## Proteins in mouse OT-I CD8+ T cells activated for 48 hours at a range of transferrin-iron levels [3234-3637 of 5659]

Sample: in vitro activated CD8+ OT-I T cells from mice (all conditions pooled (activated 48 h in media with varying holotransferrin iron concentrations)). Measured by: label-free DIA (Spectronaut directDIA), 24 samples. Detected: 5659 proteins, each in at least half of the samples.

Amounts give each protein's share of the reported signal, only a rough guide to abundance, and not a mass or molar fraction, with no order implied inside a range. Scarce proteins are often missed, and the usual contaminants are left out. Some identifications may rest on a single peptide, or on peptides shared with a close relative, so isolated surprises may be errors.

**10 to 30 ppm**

| Gene name | Description |
| --- | --- |
| Abracl | Costars family protein ABRACL |
| Acot13 | Acyl-coenzyme A thioesterase 13 |
| Acot8 | Acyl-coenzyme A thioesterase 8 |
| Ankzf1 | tRNA endonuclease ANKZF1 |
| Arfgap1 | ADP-ribosylation factor GTPase-activating protein 1 |
| Bag1 | BAG family molecular chaperone regulator 1 |
| Bak1 | Bcl-2 homologous antagonist/killer |
| Bcat1 | Branched-chain-amino-acid aminotransferase, cytosolic |
| Cdc26 | Anaphase-promoting complex subunit CDC26 |
| Cnih4 | Protein cornichon homolog 4 |
| Commd8 | COMM domain-containing protein 8 |
| Cyth1 | Cytohesin-1 |
| Degs1 | Sphingolipid delta(4)-desaturase DES1 |
| Eya3 | Protein phosphatase EYA3 |
| Fryl | FRY-like transcription coactivator |
| Gins1 | DNA replication complex GINS protein PSF1 |
| Gripap1 | GRIP1-associated protein 1 |
| Gsk3a | Glycogen synthase kinase-3 alpha |
| Jund | Transcription factor JunD |
| Limk2 | LIM domain kinase 2 |
| Med24 | Mediator of RNA polymerase II transcription subunit 24 |
| Mkln1 | Muskelin |
| Npat | Protein NPAT |
| Parp3 | Protein mono-ADP-ribosyltransferase PARP3 |
| Pdp2 | [Pyruvate dehydrogenase [acetyl-transferring]]-phosphatase 2, mitochondrial |
| Pitpna | Phosphatidylinositol transfer protein alpha isoform |
| Q3U6N9 | UPF0488 protein C8orf33 homolog |
| Reps1 | RalBP1-associated Eps domain-containing protein 1 |
| Rhot1 | Mitochondrial Rho GTPase 1 |
| Rint1 | RAD50-interacting protein 1 |
| Rtf2 | Replication termination factor 2 |
| Strn4 | Striatin-4 |
| Tomm20 | Mitochondrial import receptor subunit TOM20 homolog |
| Ttc39b | Tetratricopeptide repeat protein 39B |
| Tut7 | Terminal uridylyltransferase 7 |
| Ube2d3 | Ubiquitin-conjugating enzyme E2 D3 |

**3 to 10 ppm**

| Gene name | Name |
| --- | --- |
| Abhd11 | sn-1-specific diacylglycerol lipase ABHD11 |
| Adk | Adenosine kinase |
| Aftph | Aftiphilin |
| Aim2 | Interferon-inducible protein AIM2 |
| Akna | Microtubule organization protein AKNA |
| Akr1a1 | Aldo-keto reductase family 1 member A1 |
| Ankrd28 | Serine/threonine-protein phosphatase 6 regulatory ankyrin repeat subunit A |
| Anln | Anillin |
| Arid2 | AT-rich interactive domain-containing protein 2 |
| Arih2 | E3 ubiquitin-protein ligase ARIH2 |
| Arl6ip4 | ADP-ribosylation factor-like protein 6-interacting protein 4 |
| Atad5 | ATPase family AAA domain-containing protein 5 |
| Atg16l2 | Protein Atg16l2 |
| Atp6ap2 | Renin receptor |
| Atp6v1d | V-type proton ATPase subunit D |
| Atpaf2 | ATP synthase mitochondrial F1 complex assembly factor 2 |
| Atr | Serine/threonine-protein kinase ATR |
| Aurka | Aurora kinase A |
| Aven | Cell death regulator Aven |
| Avl9 | Late secretory pathway protein AVL9 homolog |
| Babam1 | BRISC and BRCA1-A complex member 1 |
| Bach2 | Transcription regulator protein BACH2 |
| Bag2 | BAG family molecular chaperone regulator 2 |
| Bcl2 | Apoptosis regulator Bcl-2 |
| Bcl2l11 | Bcl-2-like protein 11 |
| Bcl7c | B-cell CLL/lymphoma 7 protein family member C |
| Bin1 | Myc box-dependent-interacting protein 1 |
| Brcc3 | Lys-63-specific deubiquitinase BRCC36 |
| Brd3 | Bromodomain-containing protein 3 |
| Brd7 | Bromodomain-containing protein 7 |
| Cand2 | Cullin-associated NEDD8-dissociated protein 2 |
| Card11 | Caspase recruitment domain-containing protein 11 |
| Carnmt1 | Carnosine N-methyltransferase |
| Casc3 | Protein CASC3 |
| Casp1 | Caspase-1 |
| Ccdc51 | Mitochondrial potassium channel |
| Ccdc59 | Thyroid transcription factor 1-associated protein 26 |
| Ccnl2 | Cyclin-L2 |
| Ccz1 | Vacuolar fusion protein CCZ1 homolog |
| Cd84 | SLAM family member 5 |
| Cdc123 | Translation initiation factor eIF2 assembly protein |
| Cdca7l | Cell division cycle-associated 7-like protein |
| Cdk2ap1 | Cyclin-dependent kinase 2-associated protein 1 |
| Cds2 | Phosphatidate cytidylyltransferase 2 |
| Cdyl | Chromodomain Y-like protein |
| Cenpa | Histone H3-like centromeric protein A |
| Cep170 | Centrosomal protein of 170 kDa |
| Cert1 | Ceramide transfer protein |
| Chd3 | Chromodomain helicase DNA-binding protein 3 |
| Chd5 | Chromodomain-helicase-DNA-binding protein 5 |
| Chp1 | Calcineurin B homologous protein 1 |
| Chrac1 | Chromatin accessibility complex protein 1 |
| Ciapin1 | Anamorsin |
| Ckap4 | Cytoskeleton-associated protein 4 |
| Clns1a | Methylosome subunit pICln |
| Cmc1 | COX assembly mitochondrial protein homolog |
| Cnot7 | CCR4-NOT transcription complex subunit 7 |
| Cog4 | Conserved oligomeric Golgi complex subunit 4 |
| Cog6 | Conserved oligomeric Golgi complex subunit 6 |
| Commd10 | COMM domain-containing protein 10 |
| Commd5 | COMM domain-containing protein 5 |
| Commd7 | COMM domain-containing protein 7 |
| Commd9 | COMM domain-containing protein 9 |
| Comtd1 | Catechol O-methyltransferase domain-containing protein 1 |
| Cr1l | Complement component receptor 1-like protein |
| Creb1 | Cyclic AMP-responsive element-binding protein 1 |
| Creg1 | Protein CREG1 |
| Crybg1 | Crystallin beta-gamma domain-containing 1 |
| Csnk1g3 | Casein kinase I isoform gamma-3 |
| Ctdspl2 | CTD small phosphatase-like protein 2 |
| Cxxc1 | CXXC-type zinc finger protein 1 |
| Cyth4 | Cytohesin-4 |
| D8Ertd738e | Leydig cell tumor 10 kDa protein homolog |
| Dcakd | Dephospho-CoA kinase domain-containing protein |
| Dck | Deoxycytidine kinase |
| Dcps | m7GpppX diphosphatase |
| Ddrgk1 | DDRGK domain-containing protein 1 |
| Dennd4b | DENN domain-containing protein 4B |
| Dgka | Diacylglycerol kinase alpha |
| Dhrs13 | Dehydrogenase/reductase SDR family member 13 |
| Diablo | Diablo IAP-binding mitochondrial protein |
| Dnajc10 | DnaJ homolog subfamily C member 10 |
| Dnajc17 | DnaJ homolog subfamily C member 17 |
| Dnajc21 | DnaJ homolog subfamily C member 21 |
| Dph5 | Diphthine methyl ester synthase |
| Dpp9 | Dipeptidyl peptidase 9 |
| Dpysl3 | Dihydropyrimidinase-related protein 3 |
| DSCC1 | Sister chromatid cohesion protein DCC1 |
| Dvl2 | Segment polarity protein dishevelled homolog DVL-2 |
| Ecd | Protein ecdysoneless homolog |
| Efr3a | Protein EFR3 homolog A |
| Egr2 | E3 SUMO-protein ligase EGR2 |
| Eif1ad | Probable RNA-binding protein EIF1AD |
| Eif1ax | Eukaryotic translation initiation factor 1A, X-chromosomal |
| Eipr1 | EARP and GARP complex-interacting protein 1 |
| Ell | RNA polymerase II elongation factor ELL |
| Elovl5 | Very long chain fatty acid elongase 5 |
| Elp4 | Elongator complex protein 4 |
| Eml3 | Echinoderm microtubule-associated protein-like 3 |
| Endog | Endonuclease G, mitochondrial |
| Eomes | Eomesodermin homolog |
| Ercc2 | General transcription and DNA repair factor IIH helicase subunit XPD |
| Espl1 | Separin |
| Ess2 | Splicing factor ESS-2 homolog |
| Etnk1 | Ethanolamine kinase 1 |
| Evi2b | Protein EVI2B |
| Faf1 | FAS-associated factor 1 |
| Fam32a | Protein FAM32A |
| Fdx1 | Adrenodoxin, mitochondrial |
| Fdx2 | Ferredoxin-2, mitochondrial |
| Flot2 | Flotillin-2 |
| Focad | Focadhesin |
| Gabpb2 | GA-binding protein subunit beta-2 |
| Galnt7 | N-acetylgalactosaminyltransferase 7 |
| Ghitm | Growth hormone-inducible transmembrane protein |
| Gins4 | DNA replication complex GINS protein SLD5 |
| Glmn | Glomulin |
| Gmeb2 | Glucocorticoid modulatory element-binding protein 2 |
| Gmfg | Glia maturation factor gamma |
| Gmppa | Mannose-1-phosphate guanylyltransferase regulatory subunit alpha |
| Gna11 | Guanine nucleotide-binding protein subunit alpha-11 |
| Gnpda1 | Glucosamine-6-phosphate deaminase 1 |
| Golm1 | Golgi membrane protein 1 |
| Gopc | Golgi-associated PDZ and coiled-coil motif-containing protein |
| Gorasp2 | Golgi reassembly-stacking protein 2 |
| Gpaa1 | GPI-anchor transamidase component GPAA1 |
| Gpatch8 | G patch domain-containing protein 8 |
| Gpsm3 | G-protein-signaling modulator 3 |
| Grap | GRB2-related adapter protein |
| Grhpr | Glyoxylate reductase/hydroxypyruvate reductase |
| Gsr | Glutathione reductase, mitochondrial |
| Gstt2 | Glutathione S-transferase theta-2 |
| Gtf2h2 | General transcription factor IIH subunit 2 |
| Gtf2h3 | General transcription factor IIH subunit 3 |
| Gtf3c2 | General transcription factor 3C polypeptide 2 |
| Hacd2 | Very-long-chain (3R)-3-hydroxyacyl-CoA dehydratase 2 |
| Hdac7 | Histone deacetylase 7 |
| Hexa | Beta-hexosaminidase subunit alpha |
| Hgs | Hepatocyte growth factor-regulated tyrosine kinase substrate |
| Hjurp | Holliday junction recognition protein |
| Hltf | Helicase-like transcription factor |
| Htra2 | Serine protease HTRA2, mitochondrial |
| Icam2 | Intercellular adhesion molecule 2 |
| Ier3ip1 | Immediate early response 3-interacting protein 1 |
| Ifih1 | Interferon-induced helicase C domain-containing protein 1 |
| Ifrd2 | Interferon-related developmental regulator 2 |
| Il12rb1 | Interleukin-12 receptor subunit beta-1 |
| Inf2 | Inverted formin-2 |
| Ino80 | Chromatin-remodeling ATPase INO80 |
| Irf2bpl | Probable E3 ubiquitin-protein ligase IRF2BPL |
| Itch | E3 ubiquitin-protein ligase Itchy |
| Jpt2 | Jupiter microtubule associated homolog 2 |
| Katna1 | Katanin p60 ATPase-containing subunit A1 |
| Kidins220 | Kinase D-interacting substrate 220 |
| Kif18b | Kinesin-like protein KIF18B |
| Klf13 | Krueppel-like factor 13 |
| Kpna1 | Importin subunit alpha-5 |
| Lancl1 | Glutathione S-transferase LANCL1 |
| Lclat1 | Lysocardiolipin acyltransferase 1 |
| Lias | Lipoyl synthase, mitochondrial |
| Lims1 | LIM and senescent cell antigen-like-containing domain protein 1 |
| Lin7c | Protein lin-7 homolog C |
| Lpp | Lipoma-preferred partner homolog |
| Lpxn | Leupaxin |
| Ly75 | Lymphocyte antigen 75 |
| Madd | MAP kinase-activating death domain protein |
| Man2b2 | Epididymis-specific alpha-mannosidase |
| Manf | Mesencephalic astrocyte-derived neurotrophic factor |
| Map2k2 | Dual specificity mitogen-activated protein kinase kinase 2 |
| Map2k3 | Dual specificity mitogen-activated protein kinase kinase 3 |
| Map7d3 | MAP7 domain-containing protein 3 |
| Mars2 | Methionine--tRNA ligase, mitochondrial |
| Me1 | NADP-dependent malic enzyme |
| Med10 | Mediator of RNA polymerase II transcription subunit 10 |
| Med16 | Mediator of RNA polymerase II transcription subunit 16 |
| Med22 | Mediator of RNA polymerase II transcription subunit 22 |
| Mfsd10 | Major facilitator superfamily domain-containing protein 10 |
| Micu2 | Calcium uptake protein 2, mitochondrial |
| Mideas | ELM2 and Myb/SANT-like domain-containing 1 |
| Mier1 | Mesoderm induction early response protein 1 |
| Mios | GATOR2 complex protein MIOS |
| Mrpl30 | Large ribosomal subunit protein uL30m |
| Mrpl32 | Large ribosomal subunit protein bL32m |
| Mrpl33 | Large ribosomal subunit protein bL33m |
| Mrpl42 | Large ribosomal subunit protein mL42 |
| Mrps14 | Small ribosomal subunit protein uS14m |
| Mrps25 | Small ribosomal subunit protein mS25 |
| Mrrf | Ribosome-recycling factor, mitochondrial |
| Mtmr14 | Phosphatidylinositol-3,5-bisphosphate 3-phosphatase MTMR14 |
| Mtnd1 | NADH-ubiquinone oxidoreductase chain 1 |
| Mtpn | Myotrophin |
| Myd88 | Myeloid differentiation primary response protein MyD88 |
| Myg1 | MYG1 exonuclease |
| Myo5a | Unconventional myosin-Va |
| Naa30 | N-alpha-acetyltransferase 30 |
| Nckap1 | Nck-associated protein 1 |
| Ncor2 | Nuclear receptor corepressor 2 |
| Ndrg3 | Protein NDRG3 |
| Ndufa3 | NADH dehydrogenase [ubiquinone] 1 alpha subcomplex subunit 3 |
| Ndufaf7 | Protein arginine methyltransferase NDUFAF7, mitochondrial |
| Ndufb7 | NADH dehydrogenase [ubiquinone] 1 beta subcomplex subunit 7 |
| Ndufs6 | NADH dehydrogenase [ubiquinone] iron-sulfur protein 6, mitochondrial |
| Nek9 | Serine/threonine-protein kinase Nek9 |
| Nfatc2ip | NFATC2-interacting protein |
| Nipsnap2 | Protein NipSnap homolog 2 |
| Nmral1 | NmrA-like family domain-containing protein 1 |
| Noa1 | Nitric oxide-associated protein 1 |
| Nptn | Neuroplastin |
| Nsmce1 | Non-structural maintenance of chromosomes element 1 homolog |
| Nsrp1 | Nuclear speckle splicing regulatory protein 1 |
| Nudcd3 | NudC domain-containing protein 3 |
| Nup42 | Nucleoporin NUP42 |
| Oard1 | ADP-ribose glycohydrolase OARD1 |
| Oas1a | 2'-5'-oligoadenylate synthase 1A |
| Obi1 | ORC ubiquitin ligase 1 |
| Os9 | Protein OS-9 |
| Osgep | tRNA N6-adenosine threonylcarbamoyltransferase |
| Otub1 | Ubiquitin thioesterase OTUB1 |
| P01851 | T-cell receptor beta-2 chain C region |
| P10404 | MLV-related proviral Env polyprotein |
| Pacs1 | Phosphofurin acidic cluster sorting protein 1 |
| Paip1 | Polyadenylate-binding protein-interacting protein 1 |
| Paxip1 | PAX-interacting protein 1 |
| Pcbd2 | Pterin-4-alpha-carbinolamine dehydratase 2 |
| Pcmt1 | Protein-L-isoaspartate(D-aspartate) O-methyltransferase |
| Pcyt1a | Choline-phosphate cytidylyltransferase A |
| Pcyt2 | Ethanolamine-phosphate cytidylyltransferase |
| Peak1 | Inactive tyrosine-protein kinase PEAK1 |
| Pecr | Peroxisomal trans-2-enoyl-CoA reductase |
| Pelo | Protein pelota homolog |
| Pgm1 | Phosphoglucomutase-1 |
| Phf2 | Lysine-specific demethylase PHF2 |
| Phf23 | PHD finger protein 23 |
| Phf8 | Histone lysine demethylase PHF8 |
| Pias2 | E3 SUMO-protein ligase PIAS2 |
| Pigk | GPI-anchor transamidase |
| Pip4k2a | Phosphatidylinositol 5-phosphate 4-kinase type-2 alpha |
| Plcg1 | 1-phosphatidylinositol 4,5-bisphosphate phosphodiesterase gamma-1 |
| Plekha2 | Pleckstrin homology domain-containing family A member 2 |
| Polb | DNA polymerase beta |
| Pole2 | DNA polymerase epsilon subunit 2 |
| Polr2j | DNA-directed RNA polymerase II subunit RPB11 |
| Polr3b | DNA-directed RNA polymerase III subunit RPC2 |
| Polr3c | DNA-directed RNA polymerase III subunit RPC3 |
| Polrmt | DNA-directed RNA polymerase, mitochondrial |
| Ppm1f | Protein phosphatase 1F |
| Ppp1r9b | Neurabin-2 |
| Ppt1 | Palmitoyl-protein thioesterase 1 |
| Prdx4 | Peroxiredoxin-4 |
| Prkcd | Protein kinase C delta type |
| Prkdc | DNA-dependent protein kinase catalytic subunit |
| Prmt7 | Protein arginine N-methyltransferase 7 |
| Prpf39 | Pre-mRNA-processing factor 39 |
| Ptcd1 | Pentatricopeptide repeat-containing protein 1, mitochondrial |
| Ptpmt1 | Phosphatidylglycerophosphatase and protein-tyrosine phosphatase 1 |
| Ptpn22 | Tyrosine-protein phosphatase non-receptor type 22 |
| Pwwp3a | PWWP domain-containing DNA repair factor 3A |
| Qdpr | Dihydropteridine reductase |
| Rab3gap1 | Rab3 GTPase-activating protein catalytic subunit |
| Rabep2 | Rab GTPase-binding effector protein 2 |
| Rabggta | Geranylgeranyl transferase type-2 subunit alpha |
| Rad18 | E3 ubiquitin-protein ligase RAD18 |
| Rad51ap1 | RAD51-associated protein 1 |
| Rbck1 | RanBP-type and C3HC4-type zinc finger-containing protein 1 |
| Rfx1 | MHC class II regulatory factor RFX1 |
| Rgs1 | Regulator of G-protein signaling 1 |
| Rgs10 | Regulator of G-protein signaling 10 |
| Ric8a | Chaperone Ric-8A |
| Ring1 | E3 ubiquitin-protein ligase RING1 |
| Rpap1 | RNA polymerase II-associated protein 1 |
| Rpusd2 | Pseudouridylate synthase RPUSD2 |
| Rpusd4 | Pseudouridylate synthase RPUSD4, mitochondrial |
| Rraga | Ras-related GTP-binding protein A |
| Rragc | Ras-related GTP-binding protein C |
| Rsbn1l | Round spermatid basic protein 1-like |
| Rsrc1 | Serine/Arginine-related protein 53 |
| Rwdd4 | RWD domain-containing protein 4 |
| Samm50 | Sorting and assembly machinery component 50 homolog |
| Sap130 | Histone deacetylase complex subunit SAP130 |
| Scaf1 | Splicing factor, arginine/serine-rich 19 |
| Sco1 | Protein SCO1 homolog, mitochondrial |
| Scpep1 | Retinoid-inducible serine carboxypeptidase |
| Sec11c | Signal peptidase complex catalytic subunit SEC11C |
| Secisbp2 | Selenocysteine insertion sequence-binding protein 2 |
| Selenok | Selenoprotein K |
| Sfr1 | Swi5-dependent recombination DNA repair protein 1 homolog |
| Sgsh | Heparan N-sulfatase |
| Sh3bgrl3 | SH3 domain-binding glutamic acid-rich-like protein 3 |
| Sh3glb2 | Endophilin-B2 |
| Shc1 | SHC-transforming protein 1 |
| Sik3 | Serine/threonine-protein kinase SIK3 |
| Skap1 | Src kinase-associated phosphoprotein 1 |
| Slain2 | SLAIN motif-containing protein 2 |
| Slc25a17 | Peroxisomal membrane protein PMP34 |
| Slc25a19 | Mitochondrial thiamine pyrophosphate carrier |
| Slc25a20 | Mitochondrial carnitine/acylcarnitine carrier protein |
| Slc30a7 | Zinc transporter 7 |
| Slc39a7 | Zinc transporter SLC39A7 |
| Slfn9 | Schlafen family member 9 |
| Smg9 | Nonsense-mediated mRNA decay factor SMG9 |
| Snap23 | Synaptosomal-associated protein 23 |
| Snf8 | Vacuolar-sorting protein SNF8 |
| Snx32 | Sorting nexin-32 |
| Spc25 | Kinetochore protein Spc25 |
| Spin1 | Spindlin-1 |
| Sqstm1 | Sequestosome-1 |
| Stambpl1 | AMSH-like protease |
| Stx4 | Syntaxin-4 |
| Stx5 | Syntaxin-5 |
| Stxbp5 | Syntaxin-binding protein 5 |
| Swi5 | DNA repair protein SWI5 homolog |
| Taf1 | Transcription initiation factor TFIID subunit 1 |
| Taf12 | Transcription initiation factor TFIID subunit 12 |
| Taf1c | TATA box-binding protein-associated factor RNA polymerase I subunit C |
| Tagap | T-cell activation Rho GTPase-activating protein |
| Tbc1d10a | TBC1 domain family member 10A |
| Tbcd | Tubulin-specific chaperone D |
| Tbx21 | T-box transcription factor TBX21 |
| Tcf25 | Ribosome quality control complex subunit TCF25 |
| Tdrd3 | Tudor domain-containing protein 3 |
| Terf2ip | Telomeric repeat-binding factor 2-interacting protein 1 |
| Timm10b | Mitochondrial import inner membrane translocase subunit Tim10 B |
| Timm17a | Mitochondrial import inner membrane translocase subunit Tim17-A |
| Timmdc1 | Complex I assembly factor TIMMDC1, mitochondrial |
| Tipin | TIMELESS-interacting protein |
| Tmem165 | Putative divalent cation/proton antiporter TMEM165 |
| Tmem167a | Protein kish-A |
| Tmem41b | Transmembrane protein 41B |
| Tnip1 | TNFAIP3-interacting protein 1 |
| Tnrc6b | Trinucleotide repeat-containing gene 6B protein |
| Tpm1 | Tropomyosin alpha-1 chain |
| Tram1 | Translocating chain-associated membrane protein 1 |
| Trappc12 | Trafficking protein particle complex subunit 12 |
| Trim34a | E3 ubiquitin-protein ligase TRIM34A |
| Trip13 | Pachytene checkpoint protein 2 homolog |
| Tspyl1 | Testis-specific Y-encoded-like protein 1 |
| Ttc1 | Tetratricopeptide repeat protein 1 |
| Tubgcp4 | Gamma-tubulin complex component 4 |
| Txn2 | Thioredoxin, mitochondrial |
| Tyms | Thymidylate synthase |
| Ube2e1 | Ubiquitin-conjugating enzyme E2 E1 |
| Ube2j1 | Ubiquitin-conjugating enzyme E2 J1 |
| Ube4a | Ubiquitin conjugation factor E4 A |
| Ubfd1 | Ubiquitin domain-containing protein UBFD1 |
| Ubiad1 | UbiA prenyltransferase domain-containing protein 1 |
| Ubl7 | Ubiquitin-like protein 7 |
| Ubqln4 | Ubiquilin-4 |
| Usp16 | Ubiquitin carboxyl-terminal hydrolase 16 |
| Usp3 | Ubiquitin carboxyl-terminal hydrolase 3 |
| Usp8 | Ubiquitin carboxyl-terminal hydrolase 8 |
| Utp23 | rRNA-processing protein UTP23 homolog |
| Uxt | Protein UXT |
| Vat1 | Synaptic vesicle membrane protein VAT-1 homolog |
| Vps39 | Vam6/Vps39-like protein |
| Vps45 | Vacuolar protein sorting-associated protein 45 |
| Vps72 | Vacuolar protein sorting-associated protein 72 homolog |
| Vwa5a | von Willebrand factor A domain-containing protein 5A |
| Wbp4 | WW domain-binding protein 4 |
| Yeats4 | YEATS domain-containing protein 4 |
| Yif1b | Protein YIF1B |
| Yipf4 | Protein YIPF4 |
| Zmiz1 | Zinc finger MIZ domain-containing protein 1 |
| Zmpste24 | CAAX prenyl protease 1 homolog |
| Znf143 | Zinc finger protein 143 |
| Znf148 | Zinc finger protein 148 |
| Znf706 | Zinc finger protein 706 |
| Znf800 | Zinc finger protein 800 |
| Znf830 | Zinc finger protein 830 |